== plxnb2a (Plexin b2a), Danio rerio ==

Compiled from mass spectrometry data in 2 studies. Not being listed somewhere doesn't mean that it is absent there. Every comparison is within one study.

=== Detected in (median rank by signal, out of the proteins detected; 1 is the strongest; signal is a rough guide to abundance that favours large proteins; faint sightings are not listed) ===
  ventricle [rank 980 of 5000 (1 study)]
  atrium [rank 1400 of 5300 (1 study)]
  larval trunk [rank 2900 of 5700 (1 study)]